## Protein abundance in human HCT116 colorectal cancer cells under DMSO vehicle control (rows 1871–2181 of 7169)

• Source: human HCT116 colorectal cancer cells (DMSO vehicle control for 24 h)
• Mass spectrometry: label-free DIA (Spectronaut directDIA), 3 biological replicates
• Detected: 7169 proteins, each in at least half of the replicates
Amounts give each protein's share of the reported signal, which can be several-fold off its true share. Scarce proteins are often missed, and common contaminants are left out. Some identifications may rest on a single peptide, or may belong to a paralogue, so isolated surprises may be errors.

1871. SEPTIN10 – Septin-10: 81 ppm
1872. TIPRL – TIP41-like protein: 81 ppm
1873. DHRS7 – Dehydrogenase/reductase SDR family member 7: 81 ppm
1874. DDRGK1 – DDRGK domain-containing protein 1: 81 ppm
1875. TLN2 – Talin-2: 81 ppm
1876. STAG2 – Cohesin subunit SA-2: 81 ppm
1877. PRPF38B – Pre-mRNA-splicing factor 38B: 81 ppm
1878. AAMP – Angio-associated migratory cell protein: 81 ppm
1879. MTG2 – Mitochondrial ribosome-associated GTPase 2: 81 ppm
1880. GIPC1 – PDZ domain-containing protein GIPC1: 81 ppm
1881. GSN – Gelsolin: 81 ppm
1882. RPS29 – Small ribosomal subunit protein uS14: 81 ppm
1883. ARMC8 – Armadillo repeat-containing protein 8: 81 ppm
1884. IMP4 – U3 small nucleolar ribonucleoprotein protein IMP4: 81 ppm
1885. NIP7 – 60S ribosome subunit biogenesis protein NIP7 homolog: 81 ppm
1886. RHOA – Transforming protein RhoA: 81 ppm
1887. ELP1 – Elongator complex protein 1: 81 ppm
1888. MRPL49 – Large ribosomal subunit protein mL49: 80 ppm
1889. INTS3 – Integrator complex subunit 3: 80 ppm
1890. TNPO2 – Transportin-2: 80 ppm
1891. CXADR – Coxsackievirus and adenovirus receptor: 80 ppm
1892. IMUP – Immortalization up-regulated protein: 80 ppm
1893. PPP3R1 – Calcineurin subunit B type 1: 80 ppm
1894. PROCR – Endothelial protein C receptor: 80 ppm
1895. MRPS9 – Small ribosomal subunit protein uS9m: 80 ppm
1896. STX7 – Syntaxin-7: 80 ppm
1897. CUL3 – Cullin-3: 80 ppm
1898. PREP – Prolyl endopeptidase: 80 ppm
1899. MRPS28 – Small ribosomal subunit protein bS1m: 80 ppm
1900. PCMT1 – Protein-L-isoaspartate(D-aspartate) O-methyltransferase: 80 ppm
1901. BDH1 – D-beta-hydroxybutyrate dehydrogenase, mitochondrial: 80 ppm
1902. SAR1A – Small COPII coat GTPase SAR1A: 80 ppm
1903. ASL – Argininosuccinate lyase: 80 ppm
1904. NAA50 – N-alpha-acetyltransferase 50: 80 ppm
1905. B2M – Beta-2-microglobulin: 80 ppm
1906. NLN – Neurolysin, mitochondrial: 80 ppm
1907. DNAJC8 – DnaJ homolog subfamily C member 8: 80 ppm
1908. PDCD2 – Programmed cell death protein 2: 80 ppm
1909. ATP2B1 – Plasma membrane calcium-transporting ATPase 1: 80 ppm
1910. DDX49 – Probable ATP-dependent RNA helicase DDX49: 80 ppm
1911. U2AF1 – Splicing factor U2AF 35 kDa subunit: 80 ppm
1912. CNN3 – Calponin-3: 80 ppm
1913. COPS8 – COP9 signalosome complex subunit 8: 80 ppm
1914. TRRAP – Transformation/transcription domain-associated protein: 80 ppm
1915. PTPN11 – Tyrosine-protein phosphatase non-receptor type 11: 80 ppm
1916. FASTKD2 – FAST kinase domain-containing protein 2, mitochondrial: 80 ppm
1917. TCF25 – Ribosome quality control complex subunit TCF25: 79 ppm
1918. CDK9 – Cyclin-dependent kinase 9: 79 ppm
1919. EPS8 – Epidermal growth factor receptor kinase substrate 8: 79 ppm
1920. SRRM1 – Serine/arginine repetitive matrix protein 1: 79 ppm
1921. CORO1B – Coronin-1B: 79 ppm
1922. THUMPD1 – THUMP domain-containing protein 1: 79 ppm
1923. AK4 – Adenylate kinase 4, mitochondrial: 79 ppm
1924. CDK5 – Cyclin-dependent kinase 5: 79 ppm
1925. TRIP6 – Thyroid receptor-interacting protein 6: 79 ppm
1926. JPT2 – Jupiter microtubule associated homolog 2: 79 ppm
1927. AQR – RNA helicase aquarius: 79 ppm
1928. ATP6V0A1 – V-type proton ATPase 116 kDa subunit a 1: 79 ppm
1929. PGM3 – Phosphoacetylglucosamine mutase: 79 ppm
1930. CNN2 – Calponin-2: 79 ppm
1931. ZNG1A – Zinc-regulated GTPase metalloprotein activator 1A: 79 ppm
1932. PITPNA – Phosphatidylinositol transfer protein alpha isoform: 79 ppm
1933. POLR2A – DNA-directed RNA polymerase II subunit RPB1: 79 ppm
1934. EXOSC4 – Exosome complex component RRP41: 79 ppm
1935. HGS – Hepatocyte growth factor-regulated tyrosine kinase substrate: 79 ppm
1936. FLAD1 – FAD synthase: 79 ppm
1937. VWA8 – von Willebrand factor A domain-containing protein 8: 79 ppm
1938. KDM1A – Lysine-specific histone demethylase 1A: 79 ppm
1939. PAK1IP1 – p21-activated protein kinase-interacting protein 1: 79 ppm
1940. PDAP1 – 28 kDa heat- and acid-stable phosphoprotein: 79 ppm
1941. PPP1R9B – Neurabin-2: 79 ppm
1942. DCTN3 – Dynactin subunit 3: 78 ppm
1943. MAP7D3 – MAP7 domain-containing protein 3: 78 ppm
1944. UTP25 – U3 small nucleolar RNA-associated protein 25 homolog: 78 ppm
1945. CYSTM1 – Cysteine-rich and transmembrane domain-containing protein 1: 78 ppm
1946. PEPD – Xaa-Pro dipeptidase: 78 ppm
1947. CACHD1 – VWFA and cache domain-containing protein 1: 78 ppm
1948. HECA – Headcase protein homolog: 78 ppm
1949. CRYZ – Quinone oxidoreductase: 78 ppm
1950. GAA – Lysosomal alpha-glucosidase: 78 ppm
1951. DFFA – DNA fragmentation factor subunit alpha: 78 ppm
1952. HTATSF1 – 17S U2 SnRNP complex component HTATSF1: 78 ppm
1953. VPS11 – Vacuolar protein sorting-associated protein 11 homolog: 78 ppm
1954. CLPB – Mitochondrial disaggregase: 78 ppm
1955. RBM4B – RNA-binding protein 4B: 78 ppm
1956. MAPK3 – Mitogen-activated protein kinase 3: 78 ppm
1957. NDUFB5 – NADH dehydrogenase [ubiquinone] 1 beta subcomplex subunit 5, mitochondrial: 78 ppm
1958. NKRF – NF-kappa-B-repressing factor: 78 ppm
1959. RBM12B – RNA-binding protein 12B: 78 ppm
1960. MSI2 – RNA-binding protein Musashi homolog 2: 78 ppm
1961. NDUFS8 – NADH dehydrogenase [ubiquinone] iron-sulfur protein 8, mitochondrial: 77 ppm
1962. SMS – Spermine synthase: 77 ppm
1963. FAHD1 – Oxaloacetate tautomerase FAHD1, mitochondrial: 77 ppm
1964. DNAJB1 – DnaJ homolog subfamily B member 1: 77 ppm
1965. CLPX – ATP-dependent clpX-like chaperone, mitochondrial: 77 ppm
1966. CPD – Carboxypeptidase D: 77 ppm
1967. GMFB – Glia maturation factor beta: 77 ppm
1968. MRPL16 – Large ribosomal subunit protein uL16m: 77 ppm
1969. TACO1 – Translational activator of cytochrome c oxidase 1: 77 ppm
1970. PDIA5 – Protein disulfide-isomerase A5: 77 ppm
1971. CTPS2 – CTP synthase 2: 77 ppm
1972. TIMM23 – Mitochondrial import inner membrane translocase subunit Tim23: 77 ppm
1973. EREG – Proepiregulin: 77 ppm
1974. HSD17B12 – Very-long-chain 3-oxoacyl-CoA reductase: 77 ppm
1975. RBM25 – RNA-binding protein 25: 77 ppm
1976. ARHGEF1 – Rho guanine nucleotide exchange factor 1: 77 ppm
1977. HSDL1 – Inactive hydroxysteroid dehydrogenase-like protein 1: 76 ppm
1978. LSM6 – U6 snRNA-associated Sm-like protein LSm6: 76 ppm
1979. ARHGAP29 – Rho GTPase-activating protein 29: 76 ppm
1980. NSDHL – Sterol-4-alpha-carboxylate 3-dehydrogenase, decarboxylating: 76 ppm
1981. NSA2 – Ribosome biogenesis protein NSA2 homolog: 76 ppm
1982. PCYOX1 – Prenylcysteine oxidase 1: 76 ppm
1983. NCOA5 – Nuclear receptor coactivator 5: 76 ppm
1984. CMSS1 – Protein CMSS1: 76 ppm
1985. NELFA – Negative elongation factor A: 76 ppm
1986. ABCF3 – ATP-binding cassette sub-family F member 3: 76 ppm
1987. MRPL43 – Large ribosomal subunit protein mL43: 76 ppm
1988. COMT – Catechol O-methyltransferase: 76 ppm
1989. A0A096LPI6 – Utp12 domain-containing protein: 76 ppm
1990. WDR46 – WD repeat-containing protein 46: 76 ppm
1991. PGLS – 6-phosphogluconolactonase: 76 ppm
1992. IFIT3 – Interferon-induced protein with tetratricopeptide repeats 3: 76 ppm
1993. AIFM2 – Ferroptosis suppressor protein 1: 76 ppm
1994. STK3 – Serine/threonine-protein kinase 3: 76 ppm
1995. PAF1 – RNA polymerase II-associated factor 1 homolog: 76 ppm
1996. XPNPEP1 – Xaa-Pro aminopeptidase 1: 76 ppm
1997. OSBPL3 – Oxysterol-binding protein-related protein 3: 76 ppm
1998. TMEM41B – Transmembrane protein 41B: 76 ppm
1999. VPS4A – Vacuolar protein sorting-associated protein 4A: 75 ppm
2000. DOCK7 – Dedicator of cytokinesis protein 7: 75 ppm
2001. CHMP2B – Charged multivesicular body protein 2b: 75 ppm
2002. SF3B4 – Splicing factor 3B subunit 4: 75 ppm
2003. PICALM – Phosphatidylinositol-binding clathrin assembly protein: 75 ppm
2004. LIG1 – DNA ligase 1: 75 ppm
2005. PLAA – Phospholipase A-2-activating protein: 75 ppm
2006. NIBAN2 – Protein Niban 2: 75 ppm
2007. ACTR1B – Beta-centractin: 75 ppm
2008. AGK – Acylglycerol kinase, mitochondrial: 75 ppm
2009. DCAF7 – DDB1- and CUL4-associated factor 7: 75 ppm
2010. CD63 – CD63 antigen: 75 ppm
2011. MAGT1 – Dolichyl-diphosphooligosaccharide--protein glycosyltransferase subunit MAGT1: 75 ppm
2012. PSME4 – Proteasome activator complex subunit 4: 75 ppm
2013. RHOG – Rho-related GTP-binding protein RhoG: 75 ppm
2014. HMGCS1 – Hydroxymethylglutaryl-CoA synthase, cytoplasmic: 75 ppm
2015. KDM3B – Lysine-specific demethylase 3B: 75 ppm
2016. SMARCC2 – SWI/SNF complex subunit SMARCC2: 75 ppm
2017. PTPN13 – Tyrosine-protein phosphatase non-receptor type 13: 75 ppm
2018. BCL2L13 – Bcl-2-like protein 13: 75 ppm
2019. SURF1 – Surfeit locus protein 1: 74 ppm
2020. TOMM5 – Mitochondrial import receptor subunit TOM5 homolog: 74 ppm
2021. EXOSC9 – Exosome complex component RRP45: 74 ppm
2022. SMN1 – Survival motor neuron protein: 74 ppm
2023. TMEM160 – Transmembrane protein 160: 74 ppm
2024. SCRIB – Protein scribble homolog: 74 ppm
2025. ABCC2 – ATP-binding cassette sub-family C member 2: 74 ppm
2026. PACSIN2 – Protein kinase C and casein kinase substrate in neurons protein 2: 74 ppm
2027. ERLIN2 – Erlin-2: 74 ppm
2028. ARHGEF10 – Rho guanine nucleotide exchange factor 10: 74 ppm
2029. CORO1C – Coronin-1C: 74 ppm
2030. WRNIP1 – ATPase WRNIP1: 74 ppm
2031. PTPRA – Receptor-type tyrosine-protein phosphatase alpha: 74 ppm
2032. ACSS2 – Acetyl-coenzyme A synthetase, cytoplasmic: 74 ppm
2033. CLNS1A – Methylosome subunit pICln: 74 ppm
2034. EIF3J – Eukaryotic translation initiation factor 3 subunit J: 74 ppm
2035. ANAPC7 – Anaphase-promoting complex subunit 7: 74 ppm
2036. ARL2 – ADP-ribosylation factor-like protein 2: 74 ppm
2037. GMPPA – Mannose-1-phosphate guanylyltransferase regulatory subunit alpha: 74 ppm
2038. GTF2F1 – General transcription factor IIF subunit 1: 74 ppm
2039. EMC2 – ER membrane protein complex subunit 2: 74 ppm
2040. AMPD2 – AMP deaminase 2: 74 ppm
2041. UBE2O – (E3-independent) E2 ubiquitin-conjugating enzyme: 74 ppm
2042. GPKOW – G-patch domain and KOW motifs-containing protein: 74 ppm
2043. SLC25A13 – Electrogenic aspartate/glutamate antiporter SLC25A13, mitochondrial: 73 ppm
2044. PDCD2L – Programmed cell death protein 2-like: 73 ppm
2045. SUCLA2 – Succinate--CoA ligase [ADP-forming] subunit beta, mitochondrial: 73 ppm
2046. RBM3 – RNA-binding protein 3: 73 ppm
2047. GNA13 – Guanine nucleotide-binding protein subunit alpha-13: 73 ppm
2048. EHD1 – EH domain-containing protein 1: 73 ppm
2049. ZMPSTE24 – CAAX prenyl protease 1 homolog: 73 ppm
2050. CTR9 – RNA polymerase-associated protein CTR9 homolog: 73 ppm
2051. PHF5A – PHD finger-like domain-containing protein 5A: 73 ppm
2052. RAB15 – Ras-related protein Rab-15: 73 ppm
2053. GTF3C2 – General transcription factor 3C polypeptide 2: 73 ppm
2054. AARSD1 – Alanyl-tRNA editing protein Aarsd1: 73 ppm
2055. SGF29 – SAGA-associated factor 29: 73 ppm
2056. PTPN1 – Tyrosine-protein phosphatase non-receptor type 1: 73 ppm
2057. RPP40 – Ribonuclease P protein subunit p40: 73 ppm
2058. YTHDC2 – 3'-5' RNA helicase YTHDC2: 73 ppm
2059. MRPL18 – Large ribosomal subunit protein uL18m: 73 ppm
2060. ARL2BP – ADP-ribosylation factor-like protein 2-binding protein: 73 ppm
2061. ARHGAP12 – Rho GTPase-activating protein 12: 73 ppm
2062. SPTLC2 – Serine palmitoyltransferase 2: 73 ppm
2063. VPS4B – Vacuolar protein sorting-associated protein 4B: 73 ppm
2064. AUH – Methylglutaconyl-CoA hydratase, mitochondrial: 73 ppm
2065. TTL – Tubulin--tyrosine ligase: 73 ppm
2066. CSNK1D – Casein kinase I isoform delta: 73 ppm
2067. GLOD4 – Glyoxalase domain-containing protein 4: 73 ppm
2068. ATM – Serine-protein kinase ATM: 72 ppm
2069. REEP6 – Receptor expression-enhancing protein 6: 72 ppm
2070. PUS7 – Pseudouridylate synthase 7 homolog: 72 ppm
2071. ARMC10 – Armadillo repeat-containing protein 10: 72 ppm
2072. SEC24A – Protein transport protein Sec24A: 72 ppm
2073. NACC1 – Nucleus accumbens-associated protein 1: 72 ppm
2074. ADIRF – Adipogenesis regulatory factor: 72 ppm
2075. MPHOSPH10 – U3 small nucleolar ribonucleoprotein protein MPP10: 72 ppm
2076. BCAT2 – Branched-chain-amino-acid aminotransferase, mitochondrial: 72 ppm
2077. GTF2B – Transcription initiation factor IIB: 72 ppm
2078. EXOSC8 – Exosome complex component RRP43: 72 ppm
2079. EDF1 – Endothelial differentiation-related factor 1: 72 ppm
2080. PBDC1 – Protein PBDC1: 72 ppm
2081. AATF – Protein AATF: 72 ppm
2082. TPM2 – Tropomyosin beta chain: 72 ppm
2083. CDK7 – Cyclin-dependent kinase 7: 72 ppm
2084. PRPF4 – U4/U6 small nuclear ribonucleoprotein Prp4: 72 ppm
2085. PDXP – Chronophin: 72 ppm
2086. NDUFA5 – NADH dehydrogenase [ubiquinone] 1 alpha subcomplex subunit 5: 72 ppm
2087. UTP20 – Small subunit processome component 20 homolog: 71 ppm
2088. SNCG – Gamma-synuclein: 71 ppm
2089. OCIAD1 – OCIA domain-containing protein 1: 71 ppm
2090. SIGMAR1 – Sigma non-opioid intracellular receptor 1: 71 ppm
2091. EXOSC7 – Exosome complex component RRP42: 71 ppm
2092. NIT2 – Omega-amidase NIT2: 71 ppm
2093. RIC8B – Chaperone Ric-8B: 71 ppm
2094. PCYT1A – Choline-phosphate cytidylyltransferase A: 71 ppm
2095. PUS1 – Pseudouridylate synthase 1 homolog: 71 ppm
2096. UBASH3B – Ubiquitin-associated and SH3 domain-containing protein B: 71 ppm
2097. NDUFA11 – NADH dehydrogenase [ubiquinone] 1 alpha subcomplex subunit 11: 71 ppm
2098. LSM4 – U6 snRNA-associated Sm-like protein LSm4: 71 ppm
2099. VPS25 – Vacuolar protein-sorting-associated protein 25: 71 ppm
2100. DDX41 – Probable ATP-dependent RNA helicase DDX41: 71 ppm
2101. TM9SF2 – Transmembrane 9 superfamily member 2: 71 ppm
2102. PDS5B – Sister chromatid cohesion protein PDS5 homolog B: 71 ppm
2103. MAP2K5 – Dual specificity mitogen-activated protein kinase kinase 5: 71 ppm
2104. C8orf33 – UPF0488 protein C8orf33: 71 ppm
2105. TKFC – Triokinase/FMN cyclase: 71 ppm
2106. ZYX – Zyxin: 71 ppm
2107. UBAP2L – Ubiquitin-associated protein 2-like: 71 ppm
2108. MTX2 – Metaxin-2: 71 ppm
2109. ERAL1 – GTPase Era, mitochondrial: 71 ppm
2110. GOLM1 – Golgi membrane protein 1: 71 ppm
2111. CWC25 – Pre-mRNA-splicing factor CWC25 homolog: 70 ppm
2112. GAMT – Guanidinoacetate N-methyltransferase: 70 ppm
2113. PRAF2 – PRA1 family protein 2: 70 ppm
2114. THOC3 – THO complex subunit 3: 70 ppm
2115. EGFR – Epidermal growth factor receptor: 70 ppm
2116. CNOT3 – CCR4-NOT transcription complex subunit 3: 70 ppm
2117. MRPL48 – Large ribosomal subunit protein mL48: 70 ppm
2118. ANP32E – Acidic leucine-rich nuclear phosphoprotein 32 family member E: 70 ppm
2119. CD2AP – CD2-associated protein: 70 ppm
2120. SAC3D1 – SAC3 domain-containing protein 1: 70 ppm
2121. UBR5 – E3 ubiquitin-protein ligase UBR5: 70 ppm
2122. DVL2 – Segment polarity protein dishevelled homolog DVL-2: 70 ppm
2123. IVD – Isovaleryl-CoA dehydrogenase, mitochondrial: 70 ppm
2124. RTCA – RNA 3'-terminal phosphate cyclase: 70 ppm
2125. MAVS – Mitochondrial antiviral-signaling protein: 70 ppm
2126. CYP51A1 – Lanosterol 14-alpha demethylase: 70 ppm
2127. CLINT1 – Clathrin interactor 1: 70 ppm
2128. SF1 – Splicing factor 1: 70 ppm
2129. NUP43 – Nucleoporin Nup43: 70 ppm
2130. DENR – Density-regulated protein: 70 ppm
2131. NDUFAF3 – NADH dehydrogenase [ubiquinone] 1 alpha subcomplex assembly factor 3: 70 ppm
2132. SNX6 – Sorting nexin-6: 70 ppm
2133. SIN3A – Paired amphipathic helix protein Sin3a: 70 ppm
2134. LYN – Tyrosine-protein kinase Lyn: 70 ppm
2135. DHPS – Deoxyhypusine synthase: 70 ppm
2136. NFYC – Nuclear transcription factor Y subunit gamma: 70 ppm
2137. HBS1L – HBS1-like protein: 70 ppm
2138. RMDN1 – Regulator of microtubule dynamics protein 1: 70 ppm
2139. POLE – DNA polymerase epsilon catalytic subunit A: 70 ppm
2140. UBE2I – SUMO-conjugating enzyme UBC9: 70 ppm
2141. MAK16 – Protein MAK16 homolog: 69 ppm
2142. PSPC1 – Paraspeckle component 1: 69 ppm
2143. LYAR – Cell growth-regulating nucleolar protein: 69 ppm
2144. HSPA12A – Heat shock 70 kDa protein 12A: 69 ppm
2145. HMOX1 – Heme oxygenase 1: 69 ppm
2146. RER1 – Protein RER1: 69 ppm
2147. SAP18 – Histone deacetylase complex subunit SAP18: 69 ppm
2148. EXOC4 – Exocyst complex component 4: 69 ppm
2149. MRPL46 – Large ribosomal subunit protein mL46: 69 ppm
2150. NFS1 – Cysteine desulfurase: 69 ppm
2151. KYAT3 – Kynurenine--oxoglutarate transaminase 3: 69 ppm
2152. PHLDA1 – Pleckstrin homology-like domain family A member 1: 69 ppm
2153. PRKAB2 – 5'-AMP-activated protein kinase subunit beta-2: 69 ppm
2154. USP12 – Ubiquitin carboxyl-terminal hydrolase 12: 69 ppm
2155. MTPAP – Poly(A) RNA polymerase, mitochondrial: 69 ppm
2156. COX20 – Cytochrome c oxidase assembly protein COX20, mitochondrial: 69 ppm
2157. DLG1 – Disks large homolog 1: 69 ppm
2158. LACTB2 – Endoribonuclease LACTB2: 69 ppm
2159. BID – BH3-interacting domain death agonist: 69 ppm
2160. GET4 – Golgi to ER traffic protein 4 homolog: 69 ppm
2161. LSM5 – U6 snRNA-associated Sm-like protein LSm5: 69 ppm
2162. THOC2 – THO complex subunit 2: 69 ppm
2163. GTF2F2 – General transcription factor IIF subunit 2: 69 ppm
2164. PELO – Protein pelota homolog: 69 ppm
2165. CCDC6 – Coiled-coil domain-containing protein 6: 69 ppm
2166. ASAH1 – Acid ceramidase: 69 ppm
2167. S100A2 – Protein S100-A2: 68 ppm
2168. ZW10 – Centromere/kinetochore protein zw10 homolog: 68 ppm
2169. HAUS2 – HAUS augmin-like complex subunit 2: 68 ppm
2170. SYT1 – Synaptotagmin-1: 68 ppm
2171. NIT1 – Deaminated glutathione amidase: 68 ppm
2172. URM1 – Ubiquitin-related modifier 1: 68 ppm
2173. XAB2 – Pre-mRNA-splicing factor SYF1: 68 ppm
2174. RAD21 – Double-strand-break repair protein rad21 homolog: 68 ppm
2175. PDXDC1 – Pyridoxal-dependent decarboxylase domain-containing protein 1: 68 ppm
2176. PM20D2 – Xaa-Arg dipeptidase: 68 ppm
2177. TBC1D4 – TBC1 domain family member 4: 68 ppm
2178. SYAP1 – Synapse-associated protein 1: 68 ppm
2179. ECH1 – Delta(3,5)-Delta(2,4)-dienoyl-CoA isomerase, mitochondrial: 68 ppm
2180. WASF2 – Actin-binding protein WASF2: 68 ppm
2181. SNAP23 – Synaptosomal-associated protein 23: 68 ppm